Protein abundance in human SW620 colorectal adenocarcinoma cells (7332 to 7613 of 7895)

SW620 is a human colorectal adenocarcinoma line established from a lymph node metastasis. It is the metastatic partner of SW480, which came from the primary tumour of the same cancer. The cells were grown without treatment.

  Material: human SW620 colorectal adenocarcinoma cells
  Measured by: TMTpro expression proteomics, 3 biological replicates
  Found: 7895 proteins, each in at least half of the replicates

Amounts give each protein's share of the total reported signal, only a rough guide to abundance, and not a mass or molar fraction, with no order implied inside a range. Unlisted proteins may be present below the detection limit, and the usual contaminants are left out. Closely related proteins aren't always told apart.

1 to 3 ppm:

  ACTL8
  ACTMAP
  ARHGEF11
  ARMCX5
  ATP13A2
  ATP1A2
  ATP2B4
  ATXN1
  BCL7B
  BHLHA15
  BRF1
  C18orf21
  CASP9
  CBR3
  CCDC120
  CCDC18
  CCDC180
  CEP57
  CNKSR1
  CNTRL
  COX11
  DDHD1
  DUSP6
  EID2
  ESCO1
  FAM3A
  FAM89A
  FITM2
  G6PC3
  HOXB8
  IFITM2
  IFT57
  ITGB1BP1
  KDM7A
  KIF13A
  LACC1
  LIMK1
  LRRC58
  MAGI3
  MICB
  MKRN1
  MTBP
  MTHFD2L
  NACC2
  NCOA1
  OTUD3
  PAAT
  PABIR1
  PATZ1
  PCGF1
  PEDS1
  PET100
  PLEKHF1
  PLXNA3
  POC1B
  POLR3K
  PPP1R13B
  PRR11
  PSD2
  RAB28
  RASSF8
  REST
  RGS3
  RPAP2
  RPUSD1
  SAV1
  SFMBT1
  SGO1
  SLC22A5
  SLC38A3
  SMIM8
  STK16
  TAGLN3
  TFAP2D
  TLCD1
  TMEM50A
  TNFAIP1
  TNFRSF12A
  TNNC1
  TSC22D4
  TTC14
  TTPA
  ZBTB3
  ZC3H10
  ZDHHC18
  ZER1
  ZNF620
  ZRANB3

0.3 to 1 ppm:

  AADAT
  ABL2
  ACTN3
  ADIPOR1
  AIG1
  ALDH1A1
  ALMS1
  ANK1
  ANKRD50
  AP5M1
  APBA3
  ARHGAP10
  ARL5B
  BCDIN3D
  BOLA1
  BTBD10
  BTN3A2
  C12orf60
  C4orf33
  C6orf47
  CBARP
  CBX6
  CCDC71
  CCNYL1
  CD8B2
  CDC42EP2
  CDKN2D
  CDR2
  CEP68
  CEP83
  CES2
  CFAP97
  CKM
  CLCN6
  CLK1
  CNOT8
  CORO2B
  COX10
  CROCC2
  CRTC3
  CTSV
  CYBRD1
  DBNDD1
  DLGAP1
  DOCK5
  DRAM2
  EDARADD
  EDEM1
  EIF5A2
  ELF4
  EMC9
  EPHB4
  EVI5L
  EXO1
  FAM174B
  FAM53B
  FAM89B
  FAM8A1
  FBXO44
  FCHO1
  FIBCD1
  FKBP1B
  FLCN
  FNDC3B
  FOXQ1
  FSD1L
  FXYD6
  GABARAPL1
  GON4L
  GPT
  GRAMD4
  GSTO2
  HEATR5A
  HMGCLL1
  HYCC1
  HYI
  ICOSLG
  IFT43
  IFT46
  KATNAL1
  KHNYN
  KIF21B
  KIF5A
  KIFC3
  KIT
  KLHDC10
  LAMA3
  LDLRAP1
  LRR1
  MAD2L1BP
  MCM8
  MELK
  MFSD2A
  MGMT
  MICAL1
  MPHOSPH9
  MPP1
  MRC2
  MRM1
  MST1R
  MUC1
  MX2
  MYH4
  NAA38
  NCCRP1
  NIBAN1
  NIPSNAP3B
  NUDT7
  OCC1
  OMA1
  OSBPL6
  OXLD1
  PDE3B
  PDGFA
  PIGQ
  PITPNM1
  PJA2
  PKLR
  PLD2
  PLEKHB1
  PLXND1
  POC5
  POMT1
  PRDM16
  PRKCQ
  PRRG1
  PTK6
  QPCT
  RAD54B
  RBM23
  REEP1
  RELL1
  RNF121
  RNF149
  RNF4
  RSAD1
  RXRA
  S100A2
  SAA1
  SARAF
  SDHC
  SEC61A2
  SLC25A21
  SLC35C2
  SLC35F2
  SLC44A2
  SLC8A3
  SLITRK4
  SMIM19
  SNCG
  SNX16
  SSH1
  STMN3
  SULT1A1
  SULT2B1
  SV2A
  TAB3
  TAPBPL
  TARS3
  TEFM
  TFDP2
  THTPA
  TMCO6
  TMEM120A
  TMEM143
  TMEM205
  TMEM260
  TMEM67
  TNFAIP2
  TOMM6
  TRAF3
  TRIB3
  TRIM13
  TXNDC16
  UBXN8
  UQCRFS1P1
  USP42
  VWA1
  WDR37
  WWC3
  YDJC
  ZBTB44
  ZDHHC2
  ZFYVE26
  ZNF124
  ZNF217
  ZNF223
  ZNF430
  ZNF654
  ZNF689
  ZNF711
  ZNF761
  ZNRF1
  ZSCAN26